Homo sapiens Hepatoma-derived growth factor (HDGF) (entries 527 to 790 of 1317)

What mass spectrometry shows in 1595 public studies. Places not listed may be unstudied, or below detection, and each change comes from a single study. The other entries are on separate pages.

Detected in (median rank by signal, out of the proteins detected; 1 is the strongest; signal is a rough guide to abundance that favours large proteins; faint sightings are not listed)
  chronic lymphocytic leukemia cells — no. 560 of 3800 (3 studies, 270 to 2200)
  iPSC-derived astrocytes — no. 740 of 6800 (4 studies, 540 to 1500)
  colon goblet cells — no. 750 of 6800 (1 study)
  enteroids — no. 720 of 6300 (1 study)
  meibomian gland carcinoma cells — no. 560 of 3800 (1 study)
  A673 cells — no. 700 of 5900 (2 studies, 450 to 950)
  hepatocyte-like cells — no. 520 of 3300 (1 study)
  HFFF2 cells — no. 750 of 6700 (1 study)
  MRC-5 cells — no. 540 of 3500 (3 studies, 420 to 690)
  pancreatic duct-like organoids — no. 660 of 5200 (2 studies, 370 to 950)
  MNT-1 cells — no. 700 of 5800 (2 studies, 560 to 840)
  hESC-derived organoids — no. 780 of 7200 (1 study)
  glomeruli — no. 570 of 3800 (2 studies, 450 to 700)
  BEAS-2B cells — no. 460 of 2500 (3 studies, 48 to 560)
  microglia — no. 790 of 7200 (1 study)
  colon submucosa/wall — no. 510 of 3000 (1 study)
  intestine — no. 460 of 2400 (2 studies, 180 to 730)
  lymph node perfusate — no. 360 of 1500 (1 study)
  keratinocytes — no. 590 of 4000 (5 studies, 260 to 1400)
  skin — no. 500 of 2900 (13 studies, middle half 440 to 720)
  MUTZ-3 cells — no. 610 of 4200 (1 study)
  myotubes — no. 470 of 2500 (3 studies, 290 to 1400)
  honeycomb cyst airway — no. 560 of 3500 (1 study)
  HEK293T cells (Homo sapiens with Severe acute respiratory syndrome coronavirus 2) — no. 690 of 5200 (1 study)
  OMM2.3 cells — no. 550 of 3300 (1 study)
  retina — no. 610 of 4100 (2 studies, 510 to 700)
  SUP-T1 cells — no. 500 of 2700 (2 studies, 400 to 590)
  LNCaP AI cells — no. 780 of 6700 (1 study)
  HFF-1 cells — no. 650 of 4700 (4 studies, 360 to 1100)
  coronary artery endothelial cells — no. 600 of 3900 (4 studies, 400 to 950)
  liver — no. 660 of 4700 (20 studies, middle half 540 to 830)
  CHME3 cells — no. 590 of 3800 (1 study)
  pancreatic ductal adenocarcinoma cells — no. 360 of 1400 (1 study)
  primary hepatocytes — no. 680 of 4900 (3 studies, 520 to 730)
  WaGa cells (Homo sapiens with Merkel cell polyomavirus) — no. 630 of 4200 (1 study)
  92-1 cells — no. 530 of 2900 (1 study)
  ovary — no. 580 of 3600 (2 studies, 380 to 780)
  C3A cells — no. 570 of 3400 (1 study)
  nasal secretions — no. 360 of 1400 (1 study)
  A549 cells (Homo sapiens with Influenza B virus) — no. 710 of 5300 (1 study)
  VL-17A cells — no. 760 of 6100 (1 study)
  dermal microvascular endothelial cells — no. 800 of 6700 (2 studies, 780 to 820)
  pancreatic ductal adenocarcinoma xenograft (Homo sapiens with Mus musculus) — no. 520 of 2800 (1 study)
  Huh7 cells (Homo sapiens with Dengue virus) — no. 420 of 1800 (1 study)
  brainstem organoids — no. 540 of 3000 (1 study)
  LGG275 astrocytoma cells — no. 720 of 5300 (1 study)
  induced pluripotent stem cells — no. 840 of 7200 (19 studies, middle half 610 to 990)
  ventricular zone — no. 500 of 2600 (1 study)
  hepatic progenitor cells — no. 580 of 3400 (1 study)
  bone marrow mesenchymal progenitor cells — no. 580 of 3500 (1 study)
  Ramos cells — no. 670 of 4500 (5 studies, 350 to 790)
  placenta — no. 400 of 1600 (3 studies, 360 to 540)
  hippocampal graft (Homo sapiens with Mus musculus) — no. 880 of 7600 (1 study)
  liver sinusoidal endothelial cells — no. 830 of 6800 (1 study)
  SNU-387 cells — no. 800 of 6300 (2 studies, 530 to 1100)
  C-28/I2 cells — no. 620 of 3800 (1 study)
  dermal fibroblasts — no. 740 of 5300 (10 studies, middle half 450 to 850)
  skin mast cells — no. 550 of 2900 (1 study)
  pancreatic tumor epithelium — no. 570 of 3200 (1 study)
  fibroblasts — no. 770 of 5700 (6 studies, 670 to 1400)
  H4 cells — no. 730 of 5100 (1 study)
  colon mucosa — no. 630 of 3700 (4 studies, 440 to 750)
  UPMM3 cells — no. 580 of 3200 (1 study)
  giant cell tumor of bone cells — no. 870 of 7000 (1 study)
  gingival fibroblasts (Homo sapiens with Human alphaherpesvirus 1) — no. 750 of 5200 (1 study)
  SNU-475 cells — no. 330 of 1000 (1 study)
  H226 cells — no. 590 of 3100 (1 study)
  iPS cells — no. 610 of 3400 (5 studies, 390 to 820)
  Burkitt lymphoma tumor — no. 730 of 4900 (1 study)
  bronchoalveolar lavage fluid (Homo sapiens with Severe acute respiratory syndrome coronavirus 2) — no. 280 of 720 (1 study)
  paraganglioma — no. 620 of 3500 (1 study)
  H1792 cells — no. 570 of 2900 (1 study)
  iPSC-derived macrophages — no. 710 of 4500 (4 studies, 480 to 1400)
  vertebra — no. 800 of 5700 (1 study)
  white blood cells — no. 490 of 2100 (2 studies, 230 to 740)
  podocytes — no. 550 of 2700 (2 studies, 470 to 630)
  activated CD4+ T cells — no. 630 of 3400 (1 study)
  SW480 and SW620 cells — no. 650 of 3700 (1 study)
  midbrain organoids — no. 710 of 4400 (2 studies, 320 to 1100)
  nasal mucosa — no. 530 of 2400 (2 studies, 480 to 590)
  medulla-derived Silk-Ovarioids — no. 260 of 580 (1 study)
  pancreatic stellate cells — no. 570 of 2800 (2 studies, 510 to 630)
  HFF-1 cells (Homo sapiens with Human betaherpesvirus 5) — no. 770 of 5100 (1 study)
  myoblasts — no. 560 of 2700 (2 studies, 420 to 700)
  trophoblast stem cells — no. 790 of 5200 (2 studies, 610 to 970)
  mitral valve — no. 600 of 3000 (1 study)
  differentiated neurons — no. 620 of 3200 (1 study)
  Expi293F cells — no. 640 of 3400 (1 study)
  aortic smooth muscle cells — no. 800 of 5300 (1 study)
  C1R cells — no. 520 of 2200 (1 study)
  iPSC-derived endothelial cells — no. 910 of 6700 (1 study)
  monocyte-derived macrophages — no. 730 of 4300 (9 studies, middle half 610 to 810)
  LNCaP-abl cells — no. 480 of 1900 (1 study)
  glioblastoma tumor — no. 620 of 3100 (1 study)
  bile duct — no. 580 of 2800 (2 studies, 290 to 880)
  iPSC-derived midbrain progenitor cells — no. 910 of 6700 (1 study)
  sonicate fluid — no. 590 of 2700 (1 study)
  blood serum — no. 410 of 1300 (1 study)
  alveolar type 2 epithelial cells — no. 570 of 2600 (1 study)
  upper respiratory tract swabs (Homo sapiens with Severe acute respiratory syndrome coronavirus 2) — no. 390 of 1200 (1 study)
  LUHMES cells — no. 780 of 4700 (2 studies, 630 to 940)
  QBI-293 cells — no. 950 of 7000 (1 study)
  cortical neurons — no. 530 of 2200 (1 study)
  granulosa cells — no. 720 of 4000 (4 studies, 400 to 870)
  circulating osteoprogenitor cells — no. 610 of 2900 (1 study)
  foreskin fibroblasts — no. 630 of 3000 (3 studies, 560 to 980)
  esophagus — no. 670 of 3400 (5 studies, 450 to 970)
  teratoma — no. 670 of 3400 (1 study)
  LN-229 cells — no. 510 of 2000 (2 studies, 300 to 730)
  T-ALL cells — no. 800 of 4800 (2 studies, 630 to 980)
  OCI cells — no. 620 of 2900 (1 study)
  dermal interstitial fluid — no. 420 of 1300 (1 study)
  jejunal enteroids — no. 960 of 6700 (1 study)
  HFFF-TERT fibroblasts (Homo sapiens with human cytomegalovirus) — no. 890 of 5800 (1 study)
  T24 cells — no. 640 of 3000 (3 studies, 480 to 1100)
  pancreatic stroma — no. 860 of 5300 (1 study)
  HEK293T cells (Homo sapiens with Human immunodeficiency virus 1) — no. 330 of 800 (1 study)
  Huh7 xenograft tumor (Homo sapiens with Mus musculus) — no. 780 of 4400 (1 study)
  RPE1 cells — no. 730 of 3800 (4 studies, 590 to 1500)
  3D intestinal model (Homo sapiens with Entamoeba histolytica) — no. 420 of 1200 (1 study)
  OMM2.5 cells — no. 690 of 3400 (1 study)
  type 1 skeletal muscle fibers — no. 520 of 1900 (1 study)
  pheochromocytoma cells — no. 720 of 3600 (1 study)
  RD cells (Homo sapiens with Enterovirus A71) — no. 610 of 2600 (1 study)
  cancer-associated fibroblasts — no. 980 of 6700 (2 studies, 760 to 1200)
  HFFF2 cells (Homo sapiens with Human betaherpesvirus 5) — no. 1000 of 6800 (1 study)
  coronary artery — no. 360 of 880 (1 study)
  monocyte-derived dendritic cells — no. 560 of 2100 (1 study)
  cortex-derived Silk-Ovarioids — no. 300 of 580 (1 study)
  cytotrophoblast progenitor cells — no. 660 of 2900 (1 study)
  PANC-1 and stellate cell co-culture — no. 580 of 2200 (1 study)
  epidermis — no. 560 of 2100 (4 studies, 200 to 820)
  glioblastoma — no. 720 of 3400 (8 studies, middle half 620 to 900)
  liver spheroids — no. 750 of 3700 (2 studies, 740 to 760)
  cerebellar cortex — no. 420 of 1100 (2 studies, 290 to 540)
  myoblasts (Homo sapiens with Zika virus) — no. 720 of 3300 (1 study)
  valve interstitial cells — no. 1100 of 7600 (1 study)
  HepaRG cells — no. 590 of 2200 (3 studies, 560 to 710)
  tonsil — no. 750 of 3600 (2 studies, 480 to 1000)
  brain — no. 880 of 4900 (4 studies, 630 to 970)
  iPSC-derived cortical neurons — no. 940 of 5500 (2 studies, 470 to 1400)
  K029A cells — no. 1000 of 6600 (1 study)
  cardiac fibroblasts — no. 720 of 3200 (2 studies, 430 to 1000)
  intestinal organoid monolayers (Homo sapiens with microbial community) — no. 1000 of 6300 (1 study)
  gingival crevicular fluid (Homo sapiens with microbial community) — no. 640 of 2500 (1 study)
  adrenal gland — no. 1000 of 6300 (3 studies, 960 to 1500)
  leukocytes — no. 380 of 880 (1 study)
  NCI-H23 cells — no. 960 of 5400 (2 studies, 820 to 1100)
  glioma stem cells — no. 1100 of 7000 (3 studies, 140 to 2000)
  testicular peritubular cells — no. 660 of 2600 (2 studies, 530 to 790)
  urothelial tumoroids — no. 810 of 3800 (1 study)
  prostate tumor xenograft — no. 510 of 1500 (1 study)
  CD4+ CAR-T cells — no. 940 of 5100 (1 study)
  CHLA-266 cells — no. 690 of 2700 (1 study)
  glomerulus — no. 570 of 1900 (3 studies, 460 to 640)
  esophageal epithelium — no. 660 of 2500 (1 study)
  proximal tubular epithelial cells — no. 1100 of 6400 (1 study)
  ascending colon — no. 630 of 2300 (1 study)
  fibroblasts (Homo sapiens with Human betaherpesvirus 5) — no. 1100 of 6900 (1 study)
  bone marrow stromal stem cells — no. 810 of 3700 (1 study)
  tear fluid and conjunctival cells — no. 440 of 1100 (1 study)
  infrarenal aorta — no. 650 of 2300 (1 study)
  LN-18 cells — no. 640 of 2300 (1 study)
  adipose-derived stem cells — no. 750 of 3100 (1 study)
  fibroblastic foci — no. 700 of 2700 (1 study)
  BT12 cells — no. 660 of 2400 (1 study)
  outer annulus fibrosus — no. 530 of 1500 (1 study)
  dorsolateral prefrontal cortex — no. 730 of 2800 (1 study)
  testis — no. 850 of 3900 (2 studies, 450 to 1300)
  trophectoderm-like cells — no. 1300 of 8600 (1 study)
  rectal cancer — no. 870 of 4000 (1 study)
  pancreatic β-like cell spheroids — no. 670 of 2400 (1 study)
  breast — no. 600 of 1900 (5 studies, 390 to 620)
  metastatic tumor — no. 630 of 2100 (1 study)
  prostate tumor orthograft (Homo sapiens with Mus musculus) — no. 770 of 3100 (1 study)
  bronchoalveolar lavage fluid — no. 600 of 1800 (5 studies, 170 to 1100)
  colon — no. 730 of 2700 (9 studies, middle half 460 to 870)
  skeletal muscle organoids — no. 420 of 920 (1 study)
  prefrontal cortex — no. 1000 of 5100 (2 studies, 530 to 1500)
  carotid atherosclerotic plaque — no. 780 of 3000 (2 studies, 690 to 870)
  drain fluid — no. 540 of 1500 (1 study)
  1411H cells — no. 650 of 2100 (1 study)
  meningioma — no. 470 of 1100 (3 studies, 280 to 680)
  neuroepithelial stem cells — no. 810 of 3200 (1 study)
  pluripotent stem cells — no. 1100 of 5600 (1 study)
  H292 cells — no. 600 of 1700 (1 study)
  HSC-6 cells — no. 830 of 3200 (1 study)
  MDA-MB-415 cells — no. 940 of 4000 (1 study)
  type 2 skeletal muscle fibers — no. 640 of 1900 (1 study)
  heart — no. 870 of 3500 (4 studies, 740 to 2700)
  UM-UC-3 cells — no. 950 of 4100 (2 studies, 490 to 1400)
  naive pluripotent stem cells — no. 970 of 4300 (1 study)
  Tig120 fibroblasts — no. 870 of 3500 (1 study)
  tumor-associated macrophages — no. 1000 of 4700 (2 studies, 280 to 1700)
  lateral ganglionic eminence — no. 410 of 770 (1 study)
  internal thoracic artery endothelial cells — no. 820 of 3000 (1 study)
  kidney tubules — no. 1100 of 5000 (1 study)
  maternal-fetal contact region — no. 520 of 1200 (1 study)
  skin dermal-epidermal junction — no. 460 of 920 (1 study)
  ChiPS4 cells — no. 940 of 3900 (1 study)
  triple-negative breast cancer cells — no. 720 of 2300 (1 study)
  placental villi (Homo sapiens with Zika virus) — no. 860 of 3200 (1 study)
  small airway — no. 780 of 2600 (1 study)
  right atrial appendage — no. 960 of 3900 (1 study)
  astrocytes — no. 960 of 4000 (3 studies, 730 to 1300)
  saliva — no. 430 of 780 (6 studies, 250 to 600)
  CuFi-5 cells — no. 930 of 3700 (1 study)
  heart left ventricle — no. 1000 of 4300 (4 studies, 610 to 1500)
  intestinal epithelial cell monolayers — no. 1100 of 5500 (1 study)
  medial ganglionic eminence — no. 420 of 760 (1 study)
  skeletal muscle fibers — no. 760 of 2400 (5 studies, 510 to 1300)
  ReN-derived astrocytes — no. 740 of 2300 (1 study)
  femoral artery — no. 930 of 3600 (1 study)
  RH36 cells — no. 1000 of 4300 (1 study)
  hepatic stellate cells — no. 1200 of 6400 (1 study)
  urothelial tumor cells — no. 950 of 3700 (1 study)
  HFF-1 cells (Homo sapiens with Monkeypox virus) — no. 860 of 3000 (1 study)
  HSMM-C3 cells — no. 1000 of 4100 (1 study)
  MDA-MB-231-LM2 cells — no. 1200 of 5600 (1 study)
  red blood cells — no. 460 of 840 (3 studies, 390 to 650)
  bone marrow stromal cells — no. 830 of 2800 (2 studies, 560 to 1100)
  induced hepatocytes — no. 1200 of 5900 (1 study)
  craniopharyngioma — no. 950 of 3600 (1 study)
  3D intestinal model — no. 520 of 1100 (1 study)
  macrophages — no. 990 of 3900 (1 study)
  cerebral cortex — no. 1200 of 5500 (5 studies, 520 to 2400)
  air-liquid interface bronchial epithelial cultures (Homo sapiens with Rhinovirus C) — no. 710 of 1900 (1 study)
  HMEC-1 cells — no. 940 of 3300 (1 study)
  subcutaneous adipose tissue — no. 980 of 3600 (2 studies, 780 to 1200)
  exocrine pancreas parenchyma — no. 810 of 2500 (1 study)
  carotid artery — no. 760 of 2200 (1 study)
  soleus muscle — no. 1100 of 4700 (2 studies, 810 to 1500)
  right ventricle myocardium — no. 850 of 2600 (1 study)
  NCI-H660 cells — no. 1600 of 9500 (1 study)
  aortic valve — no. 1000 of 3800 (1 study)
  endometrial stromal cells — no. 600 of 1300 (1 study)
  Caki-2 cells — no. 510 of 910 (1 study)
  pelvis — no. 1300 of 5400 (1 study)
  premotor cortex — no. 1000 of 3700 (1 study)
  placental villi — no. 980 of 3200 (1 study)
  tear fluid — no. 890 of 2700 (6 studies, 720 to 1200)
  NCI-H292 cells — no. 780 of 2000 (1 study)
  bone marrow mesenchymal stem cells — no. 1100 of 4000 (3 studies, 930 to 1700)
  surgical drain fluid — no. 710 of 1700 (1 study)
  CD8+ CAR-T cells — no. 1400 of 6400 (1 study)
  Flp-In T-REx 293 cells — no. 1600 of 8300 (1 study)
  striatum — no. 510 of 840 (1 study)
  786-O cells — no. 710 of 1600 (1 study)
  brain microvascular endothelial cells — no. 1200 of 4900 (5 studies, 830 to 1500)
  high-grade glioma — no. 1000 of 3500 (2 studies, 910 to 1200)
  pancreatic tumor stroma — no. 790 of 1900 (1 study)
  lung microvascular endothelial cells — no. 1200 of 4600 (1 study)
  B-ALL cells — no. 780 of 1800 (1 study)
  UMRC-2 cells — no. 890 of 2400 (1 study)
  sural nerve — no. 560 of 920 (1 study)
  stratum corneum — no. 1100 of 3500 (1 study)
  iPSC-derived cardioids — no. 1300 of 4600 (1 study)
  cardiac microtissue — no. 1100 of 3300 (1 study)
  right atrium — no. 1400 of 5200 (2 studies, 1100 to 1600)
  cerebellar white matter — no. 560 of 890 (1 study)
  olfactory bulb — no. 1000 of 3000 (2 studies, 960 to 1100)
  osteoblasts — no. 1600 of 7100 (1 study)
  thoracic aorta — no. 1600 of 6800 (1 study)
  HEK293T cells (Homo sapiens with Human immunodeficiency virus 2) — no. 550 of 810 (1 study)